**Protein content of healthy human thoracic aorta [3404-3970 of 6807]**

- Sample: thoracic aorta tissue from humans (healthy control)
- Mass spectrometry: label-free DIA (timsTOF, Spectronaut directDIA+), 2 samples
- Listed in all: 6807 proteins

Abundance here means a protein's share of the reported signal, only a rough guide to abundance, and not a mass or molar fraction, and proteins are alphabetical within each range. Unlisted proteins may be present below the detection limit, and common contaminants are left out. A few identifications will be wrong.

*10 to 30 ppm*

| Symbol | Protein name |
| --- | --- |
| AAAS | Aladin |
| AARSD1 | Alanyl-tRNA editing protein Aarsd1 |
| ABCA9 | ATP-binding cassette sub-family A member 9 |
| ABCB8 | Mitochondrial potassium channel ATP-binding subunit |
| ACAP2 | Arf-GAP with coiled-coil, ANK repeat and PH domain-containing protein 2 |
| ADCY3 | Adenylate cyclase type 3 |
| ALG10 | Dol-P-Glc:Glc(2)Man(9)GlcNAc(2)-PP-Dol alpha-1,2-glucosyltransferase |
| ANGPTL4 | Angiopoietin-related protein 4 |
| APBB2 | Amyloid beta precursor protein binding family B member 2 |
| ARFGAP2 | ADP-ribosylation factor GTPase-activating protein 2 |
| ARFGEF1 | Brefeldin A-inhibited guanine nucleotide-exchange protein 1 |
| ARFGEF2 | Brefeldin A-inhibited guanine nucleotide-exchange protein 2 |
| ARGLU1 | Arginine and glutamate-rich protein 1 |
| ARHGAP18 | Rho GTPase-activating protein 18 |
| ARRB2 | Beta-arrestin-2 |
| ASCC3 | Activating signal cointegrator 1 complex subunit 3 |
| ASH2L | Set1/Ash2 histone methyltransferase complex subunit ASH2 |
| ATG3 | Ubiquitin-like-conjugating enzyme ATG3 |
| ATG5 | Autophagy protein 5 |
| ATPAF1 | ATP synthase mitochondrial F1 complex assembly factor 1 |
| BAG5 | BAG family molecular chaperone regulator 5 |
| BCAS3 | BCAS3 microtubule associated cell migration factor |
| BCKDK | Branched-chain alpha-ketoacid dehydrogenase kinase |
| BMS1 | Ribosome biogenesis protein BMS1 homolog |
| BPI | Bactericidal permeability-increasing protein |
| BRAT1 | Integrator complex assembly factor BRAT1 |
| BRIX1 | Ribosome biogenesis protein BRX1 homolog |
| C6orf47 | Uncharacterized protein C6orf47 |
| CA5B | Carbonic anhydrase 5B, mitochondrial |
| CALB2 | Calretinin |
| CAMK1 | Calcium/calmodulin-dependent protein kinase type 1 |
| CARD19 | Caspase recruitment domain-containing protein 19 |
| CCDC127 | Coiled-coil domain-containing protein 127 |
| CCDC93 | Coiled-coil domain-containing protein 93 |
| CCNY | Cyclin-Y |
| CCS | Copper chaperone for superoxide dismutase |
| CD2AP | CD2-associated protein |
| CDC23 | Cell division cycle protein 23 homolog |
| CETN2 | Centrin-2 |
| CHCHD6 | MICOS complex subunit MIC25 |
| CHKB | Choline/ethanolamine kinase |
| CILP2 | Cartilage intermediate layer protein 2 |
| CLASP1 | CLIP-associating protein 1 |
| CLC | Galectin-10 |
| CLIC2 | Chloride intracellular channel protein 2 |
| CLPTM1L | Lipid scramblase CLPTM1L |
| CLTA | Clathrin light chain A |
| COQ3 | Ubiquinone biosynthesis O-methyltransferase, mitochondrial |
| CRISPLD1 | Cysteine-rich secretory protein LCCL domain-containing 1 |
| CROCC | Rootletin |
| CRTAC1 | Cartilage acidic protein 1 |
| CRYZL1 | Quinone oxidoreductase-like protein 1 |
| CSNK2A1 | Casein kinase II subunit alpha |
| CSNK2A2 | Casein kinase II subunit alpha' |
| CSTF1 | Cleavage stimulation factor subunit 1 |
| CSTF2 | Cleavage stimulation factor subunit 2 |
| CTDNEP1 | CTD nuclear envelope phosphatase 1 |
| CTNNAL1 | Alpha-catulin |
| CUL2 | Cullin-2 |
| CYTH2 | Cytohesin-2 |
| DCAF8 | DDB1- and CUL4-associated factor 8 |
| DCTD | Deoxycytidylate deaminase |
| DDO | D-aspartate oxidase |
| DDRGK1 | DDRGK domain-containing protein 1 |
| DDX42 | ATP-dependent RNA helicase DDX42 |
| DDX50 | ATP-dependent RNA helicase DDX50 |
| DDX60 | Probable ATP-dependent RNA helicase DDX60 |
| DHX30 | ATP-dependent RNA helicase DHX30 |
| DNAAF10 | Dynein axonemal assembly factor 10 |
| DNAJC19 | Mitochondrial import inner membrane translocase subunit TIM14 |
| DNAJC5 | DnaJ homolog subfamily C member 5 |
| DNAJC9 | DnaJ homolog subfamily C member 9 |
| DNASE1L1 | Deoxyribonuclease-1-like 1 |
| DNM3 | Dynamin-3 |
| DOCK5 | Dedicator of cytokinesis protein 5 |
| DPP9 | Dipeptidyl peptidase 9 |
| DTNB | Dystrobrevin beta |
| E9PSI1 | Transmembrane 9 superfamily member |
| EEF1A2 | Eukaryotic translation elongation factor 1 alpha 2 |
| EEFSEC | Selenocysteine-specific elongation factor |
| ELMO1 | Engulfment and cell motility protein 1 |
| ELOVL1 | Very long chain fatty acid elongase 1 |
| EMC10 | ER membrane protein complex subunit 10 |
| EMP3 | Epithelial membrane protein 3 |
| ENPP4 | Bis(5'-adenosyl)-triphosphatase ENPP4 |
| EPM2A | Laforin |
| ERBB2 | Receptor tyrosine-protein kinase erbB-2 |
| ERI3 | ERI1 exoribonuclease 3 |
| FAIM | Fas apoptotic inhibitory molecule 1 |
| FAM180A | Protein FAM180A |
| FAM234A | Protein FAM234A |
| FBXO2 | F-box only protein 2 |
| FCHO2 | F-BAR domain only protein 2 |
| FHIP2A | FHF complex subunit HOOK interacting protein 2A |
| FHL5 | Four and a half LIM domains protein 5 |
| FOXK1 | Forkhead box protein K1 |
| GALNT1 | Polypeptide N-acetylgalactosaminyltransferase 1 |
| GATAD2B | Transcriptional repressor p66-beta |
| GCLM | Glutamate--cysteine ligase regulatory subunit |
| GEM | GTP-binding protein GEM |
| GGPS1 | Geranylgeranyl pyrophosphate synthase |
| GGT1 | Glutathione hydrolase 1 proenzyme |
| GLRX3 | Glutaredoxin-3 |
| GMPS | GMP synthase [glutamine-hydrolyzing] |
| GNA12 | Guanine nucleotide-binding protein subunit alpha-12 |
| GOLPH3 | Golgi phosphoprotein 3 |
| GORASP1 | Golgi reassembly-stacking protein 1 |
| GPHN | Gephyrin |
| GPR89A/GPR89B | Golgi pH regulator A |
| GSDMD | Gasdermin-D |
| GSTA2 | Glutathione S-transferase A2 |
| GTF2I | General transcription factor II-I |
| GUCY1B1 | Guanylate cyclase soluble subunit beta-1 |
| H7C417 | CRAL-TRIO domain-containing protein |
| HARS2 | Histidine--tRNA ligase, mitochondrial |
| HINT1 | Adenosine 5'-monophosphoramidase HINT1 |
| HMGB3 | High mobility group protein B3 |
| HMOX2 | Heme oxygenase 2 |
| HSD17B13 | 17-beta-hydroxysteroid dehydrogenase 13 |
| HSDL1 | Inactive hydroxysteroid dehydrogenase-like protein 1 |
| HTATSF1 | 17S U2 SnRNP complex component HTATSF1 |
| HTT | Huntingtin |
| HYCC1 | Hyccin |
| ICAM3 | Intercellular adhesion molecule 3 |
| IGFBP3 | Insulin-like growth factor-binding protein 3 |
| IGKV2-30 | Immunoglobulin kappa variable 2-30 |
| IKBKB | Inhibitor of nuclear factor kappa-B kinase subunit beta |
| IL16 | Pro-interleukin-16 |
| IRAK4 | Interleukin-1 receptor-associated kinase 4 |
| ITFG1 | T-cell immunomodulatory protein |
| KIF13B | Kinesin-like protein KIF13B |
| KIF2A | Kinesin-like protein KIF2A |
| KLHL22 | Kelch-like protein 22 |
| LARP1 | La-related protein 1 |
| LARS2 | Leucine--tRNA ligase, mitochondrial |
| LDAH | Lipid droplet-associated hydrolase |
| LPA | Apolipoprotein(a) |
| LSM12 | Protein LSM12 |
| LSM8 | U6 snRNA-associated Sm-like protein LSm8 |
| MAEA | E3 ubiquitin-protein transferase MAEA |
| MAN1A1 | Mannosyl-oligosaccharide 1,2-alpha-mannosidase IA |
| MAN2B1 | Lysosomal alpha-mannosidase |
| MAP2K7 | Dual specificity mitogen-activated protein kinase kinase 7 |
| MDK | Midkine |
| MME | Neprilysin |
| MRE11 | Double-strand break repair protein MRE11 |
| MRPL1 | Large ribosomal subunit protein uL1m |
| MRPL13 | Large ribosomal subunit protein uL13m |
| MRPL23 | Large ribosomal subunit protein uL23m |
| MRPL40 | Large ribosomal subunit protein mL40 |
| MRPL45 | Large ribosomal subunit protein mL45 |
| MRPL58 | Large ribosomal subunit protein mL62 |
| MRPS12 | Small ribosomal subunit protein uS12m |
| MRPS23 | Small ribosomal subunit protein mS23 |
| MT-CO1 | Cytochrome c oxidase subunit 1 |
| MTREX | Exosome RNA helicase MTR4 |
| MYBBP1A | Myb-binding protein 1A |
| MYG1 | MYG1 exonuclease |
| MYO5C | Unconventional myosin-Vc |
| MYOZ2 | Myozenin-2 |
| NDUFA8 | NADH dehydrogenase [ubiquinone] 1 alpha subcomplex subunit 8 |
| NDUFAF3 | NADH dehydrogenase [ubiquinone] 1 alpha subcomplex assembly factor 3 |
| NDUFAF5 | Arginine-hydroxylase NDUFAF5, mitochondrial |
| NLGN2 | Neuroligin-2 |
| NMD3 | 60S ribosomal export protein NMD3 |
| NOLC1 | Nucleolar and coiled-body phosphoprotein 1 |
| NOSTRIN | Nostrin |
| NPR2 | Atrial natriuretic peptide receptor 2 |
| NSUN2 | RNA cytosine C(5)-methyltransferase NSUN2 |
| NT5DC3 | 5'-nucleotidase domain-containing protein 3 |
| NUDCD2 | NudC domain-containing protein 2 |
| NUP37 | Nucleoporin Nup37 |
| NXT2 | NTF2-related export protein 2 |
| OAS3 | 2'-5'-oligoadenylate synthase 3 |
| ODF2 | Outer dense fiber protein 2 |
| OSBPL8 | Oxysterol-binding protein-related protein 8 |
| P2RX7 | P2X purinoceptor 7 |
| PADI4 | Protein-arginine deiminase type-4 |
| PARL | Presenilin-associated rhomboid-like protein, mitochondrial |
| PCBD1 | Pterin-4-alpha-carbinolamine dehydratase |
| PCID2 | PCI domain-containing protein 2 |
| PDCD5 | Programmed cell death protein 5 |
| PDS5A | Sister chromatid cohesion protein PDS5 homolog A |
| PEAK1 | Inactive tyrosine-protein kinase PEAK1 |
| PELP1 | Proline-, glutamic acid- and leucine-rich protein 1 |
| PEX11B | Peroxisomal membrane protein 11B |
| PHKB | Phosphorylase b kinase regulatory subunit beta |
| PIP4K2B | Phosphatidylinositol 5-phosphate 4-kinase type-2 beta |
| PIP4K2C | Phosphatidylinositol 5-phosphate 4-kinase type-2 gamma |
| PIP5K1C | Phosphatidylinositol 4-phosphate 5-kinase type-1 gamma |
| PKN1 | Serine/threonine-protein kinase N1 |
| PLCB3 | 1-phosphatidylinositol 4,5-bisphosphate phosphodiesterase beta-3 |
| PLCXD3 | PI-PLC X domain-containing protein 3 |
| PLOD2 | Procollagen-lysine,2-oxoglutarate 5-dioxygenase 2 |
| PLXNA1 | Plexin-A1 |
| PLXND1 | Plexin-D1 |
| POMGNT2 | Protein O-linked-mannose beta-1,4-N-acetylglucosaminyltransferase 2 |
| PPIC | Peptidyl-prolyl cis-trans isomerase C |
| PPM1F | Protein phosphatase 1F |
| PROC | Vitamin K-dependent protein C |
| PRPF40A | Pre-mRNA-processing factor 40 homolog A |
| PRUNE1 | Exopolyphosphatase PRUNE1 |
| PTGS1 | Prostaglandin G/H synthase 1 |
| PTPN6 | Tyrosine-protein phosphatase non-receptor type 6 |
| QTRT1 | Queuine tRNA-ribosyltransferase catalytic subunit 1 |
| RAB24 | Ras-related protein Rab-24 |
| RAB43 | Ras-related protein Rab-43 |
| RABGAP1 | Rab GTPase-activating protein 1 |
| RABGGTA | Geranylgeranyl transferase type-2 subunit alpha |
| RBM4 | RNA-binding protein 4 |
| RDH10 | Retinol dehydrogenase 10 |
| RIDA | 2-iminobutanoate/2-iminopropanoate deaminase |
| RIGI | Antiviral innate immune response receptor RIG-I |
| RNF213 | Ring finger protein 213 |
| RPL39/RPL39P5 | Large ribosomal subunit protein eL39 |
| S100A8 | Protein S100-A8 |
| S100A9 | Protein S100-A9 |
| SARAF | Store-operated calcium entry-associated regulatory factor |
| SBF1 | Myotubularin-related protein 5 |
| SCN7A | Sodium channel protein type 7 subunit alpha |
| SCRIB | Protein scribble homolog |
| SDF2 | Stromal cell-derived factor 2 |
| SEMA3B | Semaphorin-3B |
| SEPSECS | O-phosphoseryl-tRNA(Sec) selenium transferase |
| SEPTIN5 | Septin |
| SERPINE1 | Plasminogen activator inhibitor 1 |
| SH3D19 | SH3 domain-containing protein 19 |
| SH3PXD2B | SH3 and PX domain-containing protein 2B |
| SHFL | Shiftless antiviral inhibitor of ribosomal frameshifting protein |
| SHOC2 | Leucine-rich repeat protein SHOC-2 |
| SLC2A4 | Solute carrier family 2, facilitated glucose transporter member 4 |
| SLC30A1 | Proton-coupled zinc antiporter SLC30A1 |
| SLC43A2 | Large neutral amino acids transporter small subunit 4 |
| SLIT3 | Slit homolog 3 protein |
| SMAP | Small acidic protein |
| SNW1 | SNW domain-containing protein 1 |
| SPECC1 | Cytospin-B |
| SQSTM1 | Sequestosome-1 |
| SRRM2 | Serine/arginine repetitive matrix protein 2 |
| SRSF10 | Serine/arginine-rich splicing factor 10 |
| STARD13 | StAR-related lipid transfer protein 13 |
| STAT5A | Signal transducer and activator of transcription 5A |
| STC1 | Stanniocalcin-1 |
| SYP | Synaptophysin |
| TAOK1 | Serine/threonine-protein kinase TAO1 |
| TATDN1 | Deoxyribonuclease TATDN1 |
| TBC1D17 | TBC1 domain family member 17 |
| TBXAS1 | Thromboxane-A synthase |
| THOC2 | THO complex subunit 2 |
| TIAL1 | Nucleolysin TIAR |
| TMEM106B | Transmembrane protein 106B |
| TMEM160 | Transmembrane protein 160 |
| TMEM176A | Transmembrane protein 176A |
| TMEM177 | Transmembrane protein 177 |
| TMEM19 | Transmembrane protein 19 |
| TMEM50B | Transmembrane protein 50B |
| TMEM87A | Transmembrane protein 87A |
| TMOD3 | Tropomodulin-3 |
| TOR4A | Torsin-4A |
| TP53BP2 | Apoptosis-stimulating of p53 protein 2 |
| TP53RK | EKC/KEOPS complex subunit TP53RK |
| TPBG | Trophoblast glycoprotein |
| TRAPPC11 | Trafficking protein particle complex subunit 11 |
| TRAPPC13 | Trafficking protein particle complex subunit 13 |
| TRIM22 | E3 ubiquitin-protein ligase TRIM22 |
| TSPAN2 | Tetraspanin-2 |
| TTC7B | Tetratricopeptide repeat protein 7B |
| TTLL12 | Tubulin--tyrosine ligase-like protein 12 |
| TXLNA | Alpha-taxilin |
| U2SURP | U2 snRNP-associated SURP motif-containing protein |
| UAP1L1 | UDP-N-acetylhexosamine pyrophosphorylase-like protein 1 |
| UBE2I | SUMO-conjugating enzyme UBC9 |
| UBXN6 | UBX domain-containing protein 6 |
| UFSP2 | Ufm1-specific protease 2 |
| UMPS | Uridine 5'-monophosphate synthase |
| UNC119B | Protein unc-119 homolog B |
| VAPB | Vesicle-associated membrane protein-associated protein B/C |
| VIPAS39 | Spermatogenesis-defective protein 39 homolog |
| VPS36 | Vacuolar protein-sorting-associated protein 36 |
| VSIG4 | V-set and immunoglobulin domain-containing protein 4 |
| WDR18 | WD repeat-containing protein 18 |
| WDR37 | WD repeat-containing protein 37 |
| WDR81 | WD repeat-containing protein 81 |
| YES1 | Tyrosine-protein kinase Yes |
| YIPF5 | Protein YIPF5 |
| ZNF22 | Zinc finger protein 22 |
| ZNF512 | Zinc finger protein 512 |
| ZZEF1 | Zinc finger ZZ-type and EF-hand domain-containing protein 1 |

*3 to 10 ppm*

| Gene name | Protein |
| --- | --- |
| AAK1 | AP2 associated kinase 1 |
| AASDHPPT | L-aminoadipate-semialdehyde dehydrogenase-phosphopantetheinyl transferase |
| ABCF2 | ATP-binding cassette sub-family F member 2 |
| ABHD15 | Protein ABHD15 |
| ABLIM2 | Actin-binding LIM protein 2 |
| ACIN1 | Apoptotic chromatin condensation inducer in the nucleus |
| ACOX3 | Peroxisomal acyl-coenzyme A oxidase 3 |
| ADAMTSL5 | ADAMTS-like protein 5 |
| ADISSP | Adipose-secreted signaling protein |
| AFAP1L1 | Actin filament-associated protein 1-like 1 |
| AGFG1 | Arf-GAP domain and FG repeat-containing protein 1 |
| ALDH3B1 | Aldehyde dehydrogenase family 3 member B1 |
| ALOX5 | Polyunsaturated fatty acid 5-lipoxygenase |
| AMPD3 | AMP deaminase 3 |
| ANGPTL1 | Angiopoietin-related protein 1 |
| AOX1 | Aldehyde oxidase |
| AP1S2 | AP-1 complex subunit sigma-2 |
| AP3M2 | AP-3 complex subunit mu-2 |
| APBB1IP | Amyloid beta A4 precursor protein-binding family B member 1-interacting protein |
| APLP2 | Amyloid beta precursor like protein 2 |
| APOA2 | Apolipoprotein A-II |
| ARL15 | ADP-ribosylation factor-like protein 15 |
| ARPP19 | cAMP-regulated phosphoprotein 19 |
| ASPA | Aspartoacylase |
| ATP1A3 | Sodium/potassium-transporting ATPase subunit alpha-3 |
| ATP2A1 | Sarcoplasmic/endoplasmic reticulum calcium ATPase 1 |
| ATP9B | Probable phospholipid-transporting ATPase IIB |
| ATRN | Attractin |
| AXL | Tyrosine-protein kinase receptor UFO |
| B3GLCT | Beta-1,3-glucosyltransferase |
| BAG6 | Large proline-rich protein BAG6 |
| BET1 | BET1 homolog |
| BHMT | Betaine--homocysteine S-methyltransferase 1 |
| BOK | Bcl-2-related ovarian killer protein |
| BRD4 | Bromodomain-containing protein 4 |
| C11orf96 | Uncharacterized protein C11orf96 |
| C1QTNF1 | Complement C1q tumor necrosis factor-related protein 1 |
| C1QTNF2 | Complement C1q tumor necrosis factor-related protein 2 |
| CAAP1 | Caspase activity and apoptosis inhibitor 1 |
| CADM1 | Cell adhesion molecule 1 |
| CARMIL1 | F-actin-uncapping protein LRRC16A |
| CASP1 | Caspase-1 |
| CC2D1A | Coiled-coil and C2 domain-containing protein 1A |
| CCDC80 | Coiled-coil domain-containing protein 80 |
| CCNYL1 | Cyclin-Y-like protein 1 |
| CD200 | OX-2 membrane glycoprotein |
| CD248 | Endosialin |
| CDC16 | Cell division cycle protein 16 homolog |
| CDC73 | Parafibromin |
| CDK11B | Cyclin-dependent kinase 11B |
| CHCHD2 | Coiled-coil-helix-coiled-coil-helix domain-containing protein 2 |
| CHRDL1 | Chordin-like protein 1 |
| CLDND1 | Claudin domain containing 1 |
| CLINT1 | Clathrin interactor 1 |
| CLPB | Mitochondrial disaggregase |
| CMPK2 | UMP-CMP kinase 2, mitochondrial |
| CMTR1 | Cap-specific mRNA (nucleoside-2'-O-)-methyltransferase 1 |
| COL4A6 | Collagen alpha-6(IV) chain |
| COMMD4 | COMM domain-containing protein 4 |
| CREG1 | Protein CREG1 |
| CRYBB2 | Beta-crystallin B2 |
| CTBS | Di-N-acetylchitobiase |
| CTDSP1 | Carboxy-terminal domain RNA polymerase II polypeptide A small phosphatase 1 |
| CTSS | Cathepsin S |
| DDI2 | Protein DDI1 homolog 2 |
| DDX23 | Probable ATP-dependent RNA helicase DDX23 |
| DEFA4 | Defensin alpha 4 |
| DHRS11 | Dehydrogenase/reductase SDR family member 11 |
| DKK3 | Dickkopf-related protein 3 |
| DMPK | Myotonin-protein kinase |
| DNAJC21 | DnaJ homolog subfamily C member 21 |
| DNAJC8 | DnaJ homolog subfamily C member 8 |
| DOLPP1 | Dolichyldiphosphatase 1 |
| DYNLRB1 | Dynein light chain roadblock-type 1 |
| EDC4 | Enhancer of mRNA-decapping protein 4 |
| EFHD2 | EF-hand domain-containing protein D2 |
| EIF1AX | Eukaryotic translation initiation factor 1A, X-chromosomal |
| EIF2AK2 | Interferon-induced, double-stranded RNA-activated protein kinase |
| EIF2B2 | Translation initiation factor eIF2B subunit beta |
| ELOC | Elongin-C |
| EMC8 | ER membrane protein complex subunit 8 |
| EPM2AIP1 | EPM2A-interacting protein 1 |
| EPS15L1 | Epidermal growth factor receptor substrate 15-like 1 |
| ERMAP | Erythroid membrane-associated protein |
| EXOSC8 | Exosome complex component RRP43 |
| FAM241A | Uncharacterized protein FAM241A |
| FAM98C | Protein FAM98C |
| FBP2 | Fructose-1,6-bisphosphatase isozyme 2 |
| FBXO22 | F-box only protein 22 |
| FKBP15 | FK506-binding protein 15 |
| FMNL1 | Formin-like protein 1 |
| FMNL3 | Formin-like protein 3 |
| FMO3 | Flavin-containing monooxygenase 3 |
| FNTA | Protein farnesyltransferase/geranylgeranyltransferase type-1 subunit alpha |
| FST | Follistatin |
| GABARAPL2 | Gamma-aminobutyric acid receptor-associated protein-like 2 |
| GALE | UDP-glucose 4-epimerase |
| GALT | Galactose-1-phosphate uridylyltransferase |
| GGCX | Vitamin K-dependent gamma-carboxylase |
| GIPC1 | PDZ domain-containing protein GIPC1 |
| GLIPR1 | Glioma pathogenesis-related protein 1 |
| GLUD2 | Glutamate dehydrogenase 2, mitochondrial |
| GMFG | Glia maturation factor gamma |
| GMPR | GMP reductase 1 |
| GRIPAP1 | GRIP1 associated protein 1 |
| GRWD1 | Glutamate-rich WD repeat-containing protein 1 |
| GSDMA | Gasdermin-A |
| GTF2B | Transcription initiation factor IIB |
| GUK1 | Guanylate kinase |
| HAT1 | Histone acetyltransferase type B catalytic subunit |
| HCAR3 | Hydroxycarboxylic acid receptor 3 |
| HCK | Tyrosine-protein kinase HCK |
| HDHD5 | Haloacid dehalogenase-like hydrolase domain-containing 5 |
| HECTD1 | E3 ubiquitin-protein ligase HECTD1 |
| HERC4 | Probable E3 ubiquitin-protein ligase HERC4 |
| HGSNAT | Heparan-alpha-glucosaminide N-acetyltransferase |
| HIP1R | Huntingtin-interacting protein 1-related protein |
| HNRNPLL | Heterogeneous nuclear ribonucleoprotein L-like |
| HPR | Haptoglobin-related protein |
| HS1BP3 | HCLS1-binding protein 3 |
| IDUA | Alpha-L-iduronidase |
| IMPACT | Protein IMPACT |
| IPO9 | Importin-9 |
| ITGAL | Integrin alpha-L |
| KLC2 | Kinesin light chain 2 |
| KLHL21 | Kelch-like protein 21 |
| KPNA1 | Importin subunit alpha-5 |
| LAMTOR2 | Ragulator complex protein LAMTOR2 |
| LEPROT | Leptin receptor gene-related protein |
| LLGL1 | Lethal(2) giant larvae protein homolog 1 |
| LMAN2L | VIP36-like protein |
| LPL | Lipoprotein lipase |
| LRCH3 | DISP complex protein LRCH3 |
| MAN2A2 | Alpha-mannosidase 2x |
| MAN2B2 | Epididymis-specific alpha-mannosidase |
| MAP3K2 | Mitogen-activated protein kinase kinase kinase 2 |
| MFN1 | Mitofusin-1 |
| MGAT2 | Alpha-1,6-mannosyl-glycoprotein 2-beta-N-acetylglucosaminyltransferase |
| MICALL2 | MICAL-like protein 2 |
| MICU1 | Calcium uptake protein 1, mitochondrial |
| MIOS | GATOR2 complex protein MIOS |
| MKRN2 | E3 ubiquitin-protein ligase makorin-2 |
| MMGT1 | ER membrane protein complex subunit 5 |
| MON2 | Protein MON2 homolog |
| MRPL10 | Large ribosomal subunit protein uL10m |
| MRPS11 | Small ribosomal subunit protein uS11m |
| MRPS18B | Small ribosomal subunit protein mS40 |
| MSRB2 | Methionine-R-sulfoxide reductase B2, mitochondrial |
| MTIF2 | Translation initiation factor IF-2, mitochondrial |
| MVB12A | Multivesicular body subunit 12A |
| MYCT1 | Myc target protein 1 |
| MYO5A | Unconventional myosin-Va |
| MYOC | Myocilin |
| NAA50 | N-alpha-acetyltransferase 50 |
| NDUFS8 | NADH dehydrogenase [ubiquinone] iron-sulfur protein 8, mitochondrial |
| NHERF1 | Na(+)/H(+) exchange regulatory cofactor NHE-RF1 |
| NINJ2 | Ninjurin-2 |
| NISCH | Nischarin |
| NMNAT3 | Nicotinamide/nicotinic acid mononucleotide adenylyltransferase 3 |
| NRAS | GTPase NRas |
| NUDCD1 | NudC domain-containing protein 1 |
| NUDCD3 | NudC domain-containing protein 3 |
| NUP43 | Nucleoporin Nup43 |
| OCRL | Inositol polyphosphate 5-phosphatase OCRL |
| OVCA2 | Esterase OVCA2 |
| OXA1L | Mitochondrial inner membrane protein OXA1L |
| OXSM | 3-oxoacyl-[acyl-carrier-protein] synthase, mitochondrial |
| P4HA2 | Prolyl 4-hydroxylase subunit alpha-2 |
| PALMD | Palmdelphin |
| PAM | Peptidyl-glycine alpha-amidating monooxygenase |
| PANK4 | 4'-phosphopantetheine phosphatase |
| PAPSS1 | Bifunctional 3'-phosphoadenosine 5'-phosphosulfate synthase 1 |
| PARS2 | Probable proline--tRNA ligase, mitochondrial |
| PDGFC | Platelet-derived growth factor C |
| PDGFD | Platelet-derived growth factor D |
| PGAP1 | GPI inositol-deacylase |
| PHF6 | PHD finger protein 6 |
| PHYHD1 | Phytanoyl-CoA dioxygenase domain-containing protein 1 |
| PIGX | GPI alpha-1,4-mannosyltransferase I, stabilizing subunit |
| PLA2G4E | Cytosolic phospholipase A2 epsilon |
| PLEKHF1 | Pleckstrin homology domain-containing family F member 1 |
| PLPP1 | Phospholipid phosphatase 1 |
| PM20D2 | Xaa-Arg dipeptidase |
| PNPLA2 | Patatin-like phospholipase domain-containing protein 2 |
| POTEI | POTE ankyrin domain family member I |
| PPL | Periplakin |
| PPP1CC | Serine/threonine-protein phosphatase |
| PPP6R1 | Serine/threonine-protein phosphatase 6 regulatory subunit 1 |
| PRKACB | cAMP-dependent protein kinase catalytic subunit beta |
| PRPF6 | Pre-mRNA-processing factor 6 |
| PSMD14 | 26S proteasome non-ATPase regulatory subunit 14 |
| PSMG1 | Proteasome assembly chaperone 1 |
| PTDSS1 | Phosphatidylserine synthase 1 |
| PTPMT1 | Phosphatidylglycerophosphatase and protein-tyrosine phosphatase 1 |
| PTPRJ | Receptor-type tyrosine-protein phosphatase eta |
| PTRH1 | Peptidyl-tRNA hydrolase |
| PYROXD2 | Pyridine nucleotide-disulfide oxidoreductase domain-containing protein 2 |
| RAB11FIP5 | RAB11 family interacting protein 5 |
| RAD21 | Double-strand-break repair protein rad21 homolog |
| RANGAP1 | Ran GTPase-activating protein 1 |
| RAP1GDS1 | Rap1 GTPase-GDP dissociation stimulator 1 |
| RASGRP2 | RAS guanyl-releasing protein 2 |
| RBKS | Ribokinase |
| RBPMS | RNA-binding protein with multiple splicing |
| RCVRN | Recoverin |
| REEP3 | Receptor expression-enhancing protein 3 |
| RIMOC1 | RAB7A-interacting MON1-CCZ1 complex subunit 1 |
| RIPOR1 | Rho family-interacting cell polarization regulator 1 |
| RNF123 | E3 ubiquitin-protein ligase RNF123 |
| ROBO1 | Roundabout homolog 1 |
| ROR1 | Inactive tyrosine-protein kinase transmembrane receptor ROR1 |
| RTF1 | RNA polymerase-associated protein RTF1 homolog |
| RTN2 | Reticulon-2 |
| SCFD1 | Sec1 family domain-containing protein 1 |
| SCFD2 | Sec1 family domain-containing protein 2 |
| SCIN | Scinderin |
| SEC23B | Protein transport protein Sec23B |
| SELENOH | Selenoprotein H |
| SF3B6 | Splicing factor 3B subunit 6 |
| SFRP4 | Secreted frizzled-related protein 4 |
| SH3KBP1 | SH3 domain-containing kinase-binding protein 1 |
| SIN3A | Paired amphipathic helix protein Sin3a |
| SLC16A3 | Monocarboxylate transporter 4 |
| SLC31A1 | High affinity copper uptake protein 1 |
| SLC35A3 | UDP-N-acetylglucosamine transporter |
| SLC9A9 | Sodium/hydrogen exchanger 9 |
| SMAD5 | Mothers against decapentaplegic homolog 5 |
| SMARCE1 | SWI/SNF-related matrix-associated actin-dependent regulator of chromatin subfamily E member 1 |
| SNRPB2 | U2 small nuclear ribonucleoprotein B'' |
| SPATA20 | Spermatogenesis-associated protein 20 |
| SPG11 | Spatacsin |
| SPG21 | Maspardin |
| SRSF9 | Serine/arginine-rich splicing factor 9 |
| STAM2 | Signal transducing adapter molecule 2 |
| STARD3NL | STARD3 N-terminal-like protein |
| STEAP2 | Metalloreductase STEAP2 |
| STK26 | Serine/threonine-protein kinase 26 |
| STRN | Striatin |
| STX2 | Syntaxin-2 |
| SUOX | Sulfite oxidase, mitochondrial |
| SUPV3L1 | ATP-dependent RNA helicase SUPV3L1, mitochondrial |
| SYPL2 | Synaptophysin-like protein 2 |
| SYT1 | Synaptotagmin-1 |
| TACC1 | Transforming acidic coiled-coil-containing protein 1 |
| TAPT1 | Transmembrane anterior posterior transformation protein 1 homolog |
| THG1L | Probable tRNA(His) guanylyltransferase |
| TIGAR | Fructose-2,6-bisphosphatase TIGAR |
| TMEM135 | Transmembrane protein 135 |
| TMEM147 | BOS complex subunit TMEM147 |
| TMEM186 | Transmembrane protein 186 |
| TMEM204 | Transmembrane protein 204 |
| TMEM230 | Transmembrane protein 230 |
| TNPO2 | Transportin-2 |
| TP53I11 | Tumor protein p53-inducible protein 11 |
| TRAF6 | TNF receptor-associated factor 6 |
| TRAPPC2L | Trafficking protein particle complex subunit 2-like protein |
| TRAPPC8 | Trafficking protein particle complex subunit 8 |
| UBE2E3/UBE2E2 | Ubiquitin-conjugating enzyme E2 E3 |
| UBE2O | (E3-independent) E2 ubiquitin-conjugating enzyme |
| UBE3C | Ubiquitin-protein ligase E3C |
| UBQLN1 | Ubiquilin-1 |
| UFC1 | Ubiquitin-fold modifier-conjugating enzyme 1 |
| USP47 | Ubiquitin carboxyl-terminal hydrolase 47 |
| VAMP7 | Vesicle-associated membrane protein 7 |
| VSTM4 | V-set and transmembrane domain-containing protein 4 |
| VTI1A | Vesicle transport through interaction with t-SNAREs homolog 1A |
| WDR13 | WD repeat-containing protein 13 |
| WDR43 | WD repeat-containing protein 43 |
| WDR48 | WD repeat-containing protein 48 |
| WIPF1 | WAS/WASL-interacting protein family member 1 |
| WWP1 | NEDD4-like E3 ubiquitin-protein ligase WWP1 |
| XPO5 | Exportin-5 |
| XRN1 | 5'-3' exoribonuclease 1 |
| YARS2 | Tyrosine--tRNA ligase, mitochondrial |
| YIF1B | Protein YIF1B |
| YY1 | Transcriptional repressor protein YY1 |
| ZDHHC20 | Palmitoyltransferase ZDHHC20 |
| ZG16 | Zymogen granule membrane protein 16 |
| ZNF330 | Zinc finger protein 330 |